**Proteins of rat mesenteric arteries after intravenous saline (rows 1–520 of 2082)**

Mesenteric arteries were dissected from rats given an intravenous saline infusion, the control for a study of intravenous paracetamol. The study's premise is that paracetamol may be converted to the vasodilating metabolite NAPQI inside the vessel wall, which could explain the fall in blood pressure sometimes seen after intravenous dosing. The sample is whole vessel wall, comprising smooth muscle, endothelium and adventitia.

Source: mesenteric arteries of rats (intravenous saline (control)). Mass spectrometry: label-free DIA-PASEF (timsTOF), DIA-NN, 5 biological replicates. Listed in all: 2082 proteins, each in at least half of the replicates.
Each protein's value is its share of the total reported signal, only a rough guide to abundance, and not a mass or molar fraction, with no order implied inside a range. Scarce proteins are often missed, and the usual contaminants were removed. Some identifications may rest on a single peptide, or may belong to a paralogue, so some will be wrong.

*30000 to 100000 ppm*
• Csrp1

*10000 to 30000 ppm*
Gene	Protein name
Adh1	Alcohol dehydrogenase 1
Cavin1	Caveolae-associated protein 1
Cavin3	Caveolae-associated protein 3
Crip1	Cysteine-rich protein 1
Dpysl2	Dihydropyrimidinase-related protein 2
Flna	
Hba1	Hemoglobin subunit alpha-1/2
Pdlim5	PDZ and LIM domain protein 5

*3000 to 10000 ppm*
Gene	Name
Ahnak	
Alb	Albumin
Apoe	Apolipoprotein E
Atp5f1b	ATP synthase F(1) complex catalytic subunit beta, mitochondrial
Ca3	Carbonic anhydrase 3
Cald1	Non-muscle caldesmon
Cdh13	
Cnn1	Calponin-1
Csrp2	Cysteine and glycine-rich protein 2
Dpysl3	Dihydropyrimidinase-related protein 3
Fblim1	
Glo1	Lactoylglutathione lyase
Gnb1	Guanine nucleotide-binding protein G(I)/G(S)/G(T) subunit beta-1
Hba-a2	
Hbb	Hemoglobin subunit beta-1
Lmna	Prelamin-A/C
Mylk	
Pdlim1	PDZ and LIM domain protein 1
Pdlim7	PDZ and LIM domain protein 7
Plp2	Proteolipid protein 2
Prdx4	Peroxiredoxin-4
Sumo1	Small ubiquitin-related modifier 1
Tagln	Transgelin
Tf	Serotransferrin
Tln1	
Tpm1	Tropomyosin alpha-1 chain
Tpm2	Tropomyosin beta chain
Tubb2a	Tubulin beta-2A chain
Vcl	Vinculin
Vim	Vimentin
Zyx	

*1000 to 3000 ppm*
Gene name	Protein name
Abi3bp	
Acaa2	3-ketoacyl-CoA thiolase, mitochondrial
Aco2	Aconitate hydratase, mitochondrial
Actr2	Actin-related protein 2
Actr3	Actin-related protein 3
Add1	Alpha-adducin
Aldh2	Aldehyde dehydrogenase, mitochondrial
Aldh9a1	4-trimethylaminobutyraldehyde dehydrogenase
Aldoa	Fructose-bisphosphate aldolase A
Alyref	
Anxa2	Annexin A2
Anxa4	Annexin A4
Anxa6	Annexin A6
Apoa1	Apolipoprotein A-I
Asrgl1	Isoaspartyl peptidase/L-asparaginase
Atp5f1a	ATP synthase F(1) complex subunit alpha, mitochondrial
Atp5f1e	ATP synthase F(1) complex subunit epsilon, mitochondrial
Atp5if1	ATPase inhibitor, mitochondrial
Bcam	Basal cell adhesion molecule
Bles03	UPF0696 protein C11orf68 homolog
Cap1	Adenylyl cyclase-associated protein 1
Carhsp1	Calcium-regulated heat stable protein 1
Cavin2	Caveolae-associated protein 2
Cd34	
Cd44	CD44 antigen
Cd99	
Cfl1	Cofilin-1
Ckb	Creatine kinase B-type
Clta	Clathrin light chain A
Col14a1	
Col18a1	
Coro1c	
Cox4i1	Cytochrome c oxidase subunit 4 isoform 1, mitochondrial
Cox4i2	Cytochrome c oxidase subunit 4 isoform 2, mitochondrial
Cox5a	Cytochrome c oxidase subunit 5A, mitochondrial
Cox5b	Cytochrome c oxidase subunit 5B, mitochondrial
Cs	Citrate synthase, mitochondrial
Cspg4	Chondroitin sulfate proteoglycan 4
Cyb5a	Cytochrome b5
Cyc1	
Dapk3	Death-associated protein kinase 3
Ddah2	Putative hydrolase DDAH2
Ddost	Dolichyl-diphosphooligosaccharide--protein glycosyltransferase 48 kDa subunit
Des	Desmin
Dlat	Dihydrolipoyllysine-residue acetyltransferase component of pyruvate dehydrogenase complex, mitochondrial
Dlst	Dihydrolipoyllysine-residue succinyltransferase component of 2-oxoglutarate dehydrogenase complex, mitochondrial
Dstn	Destrin
Dusp3	
Ech1	Delta(3,5)-Delta(2,4)-dienoyl-CoA isomerase, mitochondrial
Ehd2	EH domain-containing protein 2
Eno2	Gamma-enolase
ENSRNOG00000021437	
ENSRNOG00000047098	
Ephx1	Epoxide hydrolase 1
Esyt1	Extended synaptotagmin-1
Ethe1	
Fetub	Fetuin-B
Fgb	Fibrinogen beta chain
Fhl1	Four and a half LIM domains protein 1
Fkbp1a	Peptidyl-prolyl cis-trans isomerase FKBP1A
Flnc	Filamin-C
Flot2	Flotillin-2
Flywch1	
Gdi1	Rab GDP dissociation inhibitor alpha
Glul	Glutamine synthetase
Gng12	
Gsn	Gelsolin
Gstm2	Glutathione S-transferase Mu 2
H1-0	Histone H1.0
Hnrnpa2b1	Heterogeneous nuclear ribonucleoproteins A2/B1
Hsp90b1	Endoplasmin
Hspa5	Endoplasmic reticulum chaperone BiP
Hspb1	Heat shock protein beta-1
Hspd1	60 kDa heat shock protein, mitochondrial
Hspe1	10 kDa heat shock protein, mitochondrial
Iars2	
Idh3a	Isocitrate dehydrogenase [NAD] subunit alpha, mitochondrial
Ina	Alpha-internexin
Itga1	Integrin alpha-1
Itga8	
Itgb1	Integrin beta-1
Ivd	Isovaleryl-CoA dehydrogenase, mitochondrial
Jph2	Junctophilin-2
Kank2	KN motif and ankyrin repeat domain-containing protein 2
Kidins220	Kinase D-interacting substrate of 220 kDa
Krt8	Keratin, type II cytoskeletal 8
L1cam	Neural cell adhesion molecule L1
Lactb2	Endoribonuclease LACTB2
Lama4	
Lamp1	Lysosome-associated membrane glycoprotein 1
Lap3	Cytosol aminopeptidase
Ldb3	
Ldha	L-lactate dehydrogenase A chain
Lgalsl	
Lmod1	Leiomodin-1
Lpp	Lipoma-preferred partner homolog
Ltbp4	
Mapk1	Mitogen-activated protein kinase 1
Mapk3	Mitogen-activated protein kinase 3
Mdh1	Malate dehydrogenase, cytoplasmic
Mlec	Malectin
Mtdh	Protein LYRIC
Mustn1	Musculoskeletal embryonic nuclear protein 1
Myl9	Myosin regulatory light polypeptide 9
Ndufb1	NADH dehydrogenase [ubiquinone] 1 beta subcomplex subunit 1
Nid1	Nidogen-1
Nme2	Nucleoside diphosphate kinase B
Ogn	
P4hb	Protein disulfide-isomerase
Palm	Paralemmin-1
Parva	Alpha-parvin
Pdia3	Protein disulfide-isomerase A3
Pdia4	Protein disulfide-isomerase A4
Pdlim3	PDZ and LIM domain protein 3
Pfn1	Profilin-1
Pgk1	Phosphoglycerate kinase 1
Pitpna	Phosphatidylinositol transfer protein alpha isoform
Plec	Plectin
Ppia	Peptidyl-prolyl cis-trans isomerase A
Ppp1r12a	Protein phosphatase 1 regulatory subunit 12A
Ppp1r14a	Protein phosphatase 1 regulatory subunit 14A
Prdx5	Peroxiredoxin-5, mitochondrial
Prkar1a	cAMP-dependent protein kinase type I-alpha regulatory subunit
Ptges3	Prostaglandin E synthase 3
RGD:1303003	
Rida	2-iminobutanoate/2-iminopropanoate deaminase
Rpl5	Large ribosomal subunit protein uL18
Rpn1	Dolichyl-diphosphooligosaccharide--protein glycosyltransferase subunit 1
Rtcb	RNA-splicing ligase RtcB homolog
Sacs	
Sdha	Succinate dehydrogenase [ubiquinone] flavoprotein subunit, mitochondrial
Sec23a	
Smpdl3b	
Smtn	
Sod1	Superoxide dismutase [Cu-Zn]
Sorbs2	Sorbin and SH3 domain-containing protein 2
Srsf1	
St13	Hsc70-interacting protein
Stip1	Stress-induced-phosphoprotein 1
Synm	
Synpo2	Synaptopodin-2
Tgfb1i1	Transforming growth factor beta-1-induced transcript 1 protein
Tkt	Transketolase
Tmed5	Transmembrane emp24 domain-containing protein 5
Tmem123	Porimin
Tns1	
Tppp3	Tubulin polymerization-promoting protein family member 3
Tst	Thiosulfate sulfurtransferase
Txnrd1	Thioredoxin reductase 1, cytoplasmic
Uqcrc1	Cytochrome b-c1 complex subunit 1, mitochondrial
Uqcrc2	Cytochrome b-c1 complex subunit 2, mitochondrial
Uqcrfs1	Cytochrome b-c1 complex subunit Rieske, mitochondrial
Vcan	Versican core protein
Wars	

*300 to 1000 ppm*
Symbol	Name
A1m	Alpha-1-macroglobulin
Acadl	Long-chain specific acyl-CoA dehydrogenase, mitochondrial
Aco1	Cytoplasmic aconitate hydratase
Acp1	Low molecular weight phosphotyrosine protein phosphatase
Acsl1	Long-chain-fatty-acid--CoA ligase 1
Actn1	Alpha-actinin-1
Actn4	Alpha-actinin-4
Adss	
Aebp1	Adipocyte enhancer-binding protein 1
Afdn	Afadin
Afm	Afamin
Aimp1	
Aip	AH receptor-interacting protein
Ak2	Adenylate kinase 2, mitochondrial
Akap12	A-kinase anchor protein 12
Akr1a1	Aldo-keto reductase family 1 member A1
Aldh3a1	Aldehyde dehydrogenase, dimeric NADP-preferring
Anxa1	Annexin A1
Anxa3	Annexin A3
Apeh	Acylamino-acid-releasing enzyme
Apmap	Adipocyte plasma membrane-associated protein
Apoh	Beta-2-glycoprotein 1
Appl1	
Aprt	Adenine phosphoribosyltransferase
Arpc3	
Atic	Bifunctional purine biosynthesis protein ATIC
Atl2	
Atp1a1	Sodium/potassium-transporting ATPase subunit alpha-1
Atp2b4	Plasma membrane calcium-transporting ATPase 4
Atp5f1d	ATP synthase F(1) complex subunit delta, mitochondrial
Atp5pb	ATP synthase peripheral stalk subunit b, mitochondrial
Atp6v0d1	
Atp6v1f	V-type proton ATPase subunit F
Bgn	Biglycan
Bhmt	Betaine--homocysteine S-methyltransferase 1
Bpgm	
Bst2	Bone marrow stromal antigen 2
C3	Complement C3
C9	Complement component C9
Cacna2d1	Voltage-dependent calcium channel subunit alpha-2/delta-1
Calcoco1	Calcium-binding and coiled-coil domain-containing protein 1
Calu	Calumenin
Canx	Calnexin
Capg	Macrophage-capping protein
Capn2	Calpain-2 catalytic subunit
Cast	Calpastatin
Cat	Catalase
Ccdc90b	Coiled-coil domain-containing protein 90B, mitochondrial
Cct4	T-complex protein 1 subunit delta
Cct6a	
Cd59	CD59 glycoprotein
Cd9	CD9 antigen
Cdc37	Hsp90 co-chaperone Cdc37
Cdv3	Protein CDV3 homolog
Cfb	
Cfhr1	
Cfi	Complement factor I
Chmp5	Charged multivesicular body protein 5
Cisd1	CDGSH iron-sulfur domain-containing protein 1
Clec3b	
Clpp	
Cltb	Clathrin light chain B
Cltc	Clathrin heavy chain 1
Cnbp	CCHC-type zinc finger nucleic acid binding protein
Cndp2	Cytosolic non-specific dipeptidase
Cnn3	Calponin-3
Comt	Catechol O-methyltransferase
Copa	
Coro1b	Coronin-1B
Cox6c2	Cytochrome c oxidase subunit 6C-2
Cox7a2l	
Cpq	Carboxypeptidase Q
Creld1	Protein disulfide isomerase Creld1
Crp	C-reactive protein
Cse1l	
Ctnna1	
Ctsb	Cathepsin B
Cyb5r3	NADH-cytochrome b5 reductase 3
Cyfip1	
Dag1	
Dcn	Decorin
Ddah1	N(G),N(G)-dimethylarginine dimethylaminohydrolase 1
Ddx5	
Decr1	2,4-dienoyl-CoA reductase [(3E)-enoyl-CoA-producing], mitochondrial
Dhx9	
Dmd	Dystrophin
Dpep1	Dipeptidase 1
Dst	
Dtd1	
Dut	Deoxyuridine 5'-triphosphate nucleotidohydrolase
Dysf	
Echs1	Enoyl-CoA hydratase, mitochondrial
Eci2	Enoyl-CoA delta isomerase 2
Eea1	
Eef1b2	Elongation factor 1-beta
Eef1d	Elongation factor 1-delta
Eef1g	Elongation factor 1-gamma
Eef2	Elongation factor 2
Efhd2	EF-hand domain-containing protein D2
Ehbp1l1	
Ehd4	
Eif4h	Eukaryotic translation initiation factor 4H
Eif6	Eukaryotic translation initiation factor 6
Emd	Emerin
Eml5	Echinoderm microtubule-associated protein-like 5
Enpp1	Ectonucleotide pyrophosphatase/phosphodiesterase family member 1
ENSRNOG00000010107	
Epb41l2	
Esd	S-formylglutathione hydrolase
Etfa	Electron transfer flavoprotein subunit alpha, mitochondrial
Etfb	Electron transfer flavoprotein subunit beta
F9	Coagulation factor IX
Fasn	Fatty acid synthase
Fbln1	
Fbln2	
Fbln5	Fibulin-5
Fdx2	
Fga	Fibrinogen alpha chain
Fh	Fumarate hydratase, mitochondrial
Fhl2	Four and a half LIM domains protein 2
Fkbp2	
Flnb	
Fmo3	Flavin-containing monooxygenase 3
Fmod	Fibromodulin
Gc	Vitamin D-binding protein
Gda	Guanine deaminase
Gdi2	Rab GDP dissociation inhibitor beta
Gfra2	
Glipr2	
Glrx5	
Glud1	Glutamate dehydrogenase 1, mitochondrial
Gm2a	
Gnai2	Guanine nucleotide-binding protein G(i) subunit alpha-2
Gpx1	Glutathione peroxidase 1
Grb2	Growth factor receptor-bound protein 2
Grhpr	
Grpel1	GrpE protein homolog 1, mitochondrial
Gstm4	Glutathione S-transferase Mu 4
Hadh	Hydroxyacyl-coenzyme A dehydrogenase, mitochondrial
Hadha	Trifunctional enzyme subunit alpha, mitochondrial
Hdlbp	Vigilin
Hexb	Beta-hexosaminidase subunit beta
Hgs	Hepatocyte growth factor-regulated tyrosine kinase substrate
Hint2	
Hip1	
Hk1	Hexokinase-1
Hnrnph1	Heterogeneous nuclear ribonucleoprotein H
Hnrnpl	Heterogeneous nuclear ribonucleoprotein L
Hnrnpm	Heterogeneous nuclear ribonucleoprotein M
Hp	Haptoglobin
Hpx	Hemopexin
Hsp90aa1	Heat shock protein HSP 90-alpha
Hsp90ab1	Heat shock protein HSP 90-beta
Hspa9	Stress-70 protein, mitochondrial
Idh2	Isocitrate dehydrogenase [NADP], mitochondrial
Idh3g	Isocitrate dehydrogenase [NAD] subunit gamma 1, mitochondrial
Ilk	Scaffold protein ILK
Immt	MICOS complex subunit Mic60
Itih3	Inter-alpha-trypsin inhibitor heavy chain H3
Lamb2	Laminin subunit beta-2
Lamc1	
Lasp1	LIM and SH3 domain protein 1
Ldhb	L-lactate dehydrogenase B chain
Lgals1	Galectin-1
Lig3	
Lman1	Protein ERGIC-53
Lmcd1	
Lpin1	
Lrp1	Prolow-density lipoprotein receptor-related protein 1
Mbp	Myelin basic protein
Mdh2	Malate dehydrogenase, mitochondrial
Metap2	Methionine aminopeptidase 2
Mfap1a	
Mfge8	Lactadherin
Mgst1	Microsomal glutathione S-transferase 1
Mpst	3-mercaptopyruvate sulfurtransferase
Mri1	Methylthioribose-1-phosphate isomerase
Mrps36	
Mrvi1	
Msn	Moesin
Msrb2	Methionine-R-sulfoxide reductase B2, mitochondrial
Msrb3	
Mtap	
Mtch2	
Mtmr6	Phosphatidylinositol-3,5-bisphosphate 3-phosphatase MTMR6
Mvp	Major vault protein
Myadm	Myeloid-associated differentiation marker
Myl6	Myosin light polypeptide 6
Nans	
Nceh1	Neutral cholesterol ester hydrolase 1
Ncl	Nucleolin
Ndrg1	Protein NDRG1
Ndufa2	
Ndufa6	
Ndufb10	
Ndufb11	
Ndufb9	
Ndufc2	
Ndufs1	NADH-ubiquinone oxidoreductase 75 kDa subunit, mitochondrial
Ndufv3	NADH dehydrogenase [ubiquinone] flavoprotein 3, mitochondrial
Nefl	Neurofilament light polypeptide
Nexn	Nexilin
Niban1	Protein Niban 1
Nipsnap2	
Nnt	
Npepl1	
Npy	Pro-neuropeptide Y
Nqo1	NAD(P)H dehydrogenase [quinone] 1
Numa1	
Nutf2	Nuclear transport factor 2
Ogdh	2-oxoglutarate dehydrogenase complex component E1
Oxct1	Succinyl-CoA:3-ketoacid coenzyme A transferase 1, mitochondrial
Pa2g4	Proliferation-associated protein 2G4
Park7	Parkinson disease protein 7 homolog
Pawr	PRKC apoptosis WT1 regulator protein
Pc	Pyruvate carboxylase, mitochondrial
Pccb	Propionyl-CoA carboxylase beta chain, mitochondrial
Pcmt1	Protein-L-isoaspartate(D-aspartate) O-methyltransferase
Pdia6	Protein disulfide-isomerase A6
Pebp1	Phosphatidylethanolamine-binding protein 1
Pfdn2	Prefoldin subunit 2
Pfkm	ATP-dependent 6-phosphofructokinase, muscle type
Pfn2	Profilin-2
Pgam1	Phosphoglycerate mutase 1
Phb	
Phf5a	PHD finger-like domain-containing protein 5A
Phpt1	
Pkig	
Plin4	
Pln	Phospholamban
Pmm2	
Pnpo	Pyridoxine-5'-phosphate oxidase
Por	NADPH--cytochrome P450 reductase
Ppa2	
Ppm1g	Protein phosphatase 1G
Ppp1cb	Serine/threonine-protein phosphatase PP1-beta catalytic subunit
Ppp1r12c	
Ppp1r18	
Ppp2r1a	
Ppp3ca	Protein phosphatase 3 catalytic subunit alpha
Prdx2	Peroxiredoxin-2
Prdx3	Thioredoxin-dependent peroxide reductase, mitochondrial
Prdx6	Peroxiredoxin-6
Psma1	Proteasome subunit alpha type-1
Psmb10	Proteasome subunit beta type-10
Psmc3	26S proteasome regulatory subunit 6A
Psmc5	26S proteasome regulatory subunit 8
Psmd11	26S proteasome non-ATPase regulatory subunit 11
Psmd2	26S proteasome non-ATPase regulatory subunit 2
Psmd8	
Pura	Transcriptional activator protein Pur-alpha
Rabif	Guanine nucleotide exchange factor MSS4
Ranbp2	
Rangap1	
Rap1a	Ras-related protein Rap-1A
Rap1b	Ras-related protein Rap-1b
Rars1	Arginine--tRNA ligase, cytoplasmic
Rbp4	Retinol-binding protein 4
Rcn2	Reticulocalbin-2
Rhot1	Mitochondrial Rho GTPase
Rnase4	Ribonuclease 4
Rpl19	Large ribosomal subunit protein eL19
Rpl4	Large ribosomal subunit protein uL4
Rps11	Small ribosomal subunit protein uS17
Rps23	Small ribosomal subunit protein uS12
Rrad	GTP-binding protein RAD
Rrbp1	
Rtn3	Reticulon-3
S100a6	Protein S100-A6
Saa4	
Sec11a	Signal peptidase complex catalytic subunit SEC11A
Selenbp1	Methanethiol oxidase
Septin9	Septin-9
Serpina1	Alpha-1-antiproteinase
Serpinc1	
Sfxn3	Sideroflexin-3
Sgcd	
Sgcg	
Sh3glb2	Endophilin-B2
Shmt2	
Slc25a3	Solute carrier family 25 member 3
Slc9a3r2	
Sncg	Gamma-synuclein
Snta1	
Snx12	
Snx5	Sorting nexin-5
Sptbn1	
Stoml2	Stomatin-like protein 2, mitochondrial
Stum	
Susd2	
Synpo2l	
Taldo1	Transaldolase
Tbca	Tubulin-specific chaperone A
Tes	Testin
Thbd	
Thy1	Thy-1 membrane glycoprotein
Tmed10	Transmembrane emp24 domain-containing protein 10
Tmod3	
Tpm3	Tropomyosin alpha-3 chain
Tpm4	Tropomyosin alpha-4 chain
Trappc3	Trafficking protein particle complex subunit 3
Tsg101	Tumor susceptibility gene 101 protein
Tubb2b	Tubulin beta-2B chain
Tubb3	Tubulin beta-3 chain
Tubb4b	Tubulin beta-4B chain
Tubb5	Tubulin beta-5 chain
Tufm	Elongation factor Tu, mitochondrial
Txn	Thioredoxin
Txndc12	Thioredoxin domain-containing protein 12
Txnl1	Thioredoxin-like protein 1
Uba1	Ubiquitin-like modifier-activating enzyme 1
Ube2m	
Uchl1	Ubiquitin carboxyl-terminal hydrolase isozyme L1
Ugdh	UDP-glucose 6-dehydrogenase
Uqcrh	Cytochrome b-c1 complex subunit 6, mitochondrial
Urod	Uroporphyrinogen decarboxylase
Vasp	
Vat1	Synaptic vesicle membrane protein VAT-1 homolog
Vcp	Transitional endoplasmic reticulum ATPase
Vdac2	Non-selective voltage-gated ion channel VDAC2
Vps4b	
Vtn	
Wdr1	WD repeat-containing protein 1
Wipf1	WAS/WASL-interacting protein family member 1
Ywhab	14-3-3 protein beta/alpha
Ywhaz	14-3-3 protein zeta/delta

Smooth-muscle proteins lead the list, including cysteine- and glycine-rich protein 1, calponin-1, transgelin, caldesmon, smoothelin and the myosin light-chain kinase system. Caveolae proteins (cavin-1 and cavin-3) are also prominent, consistent with the abundant caveolae of vascular smooth muscle and endothelium. Hemoglobin chains, albumin and transferrin reflect blood retained in the vessels, and carbonic anhydrase 3 and apolipoprotein E may partly come from perivascular fat and plasma.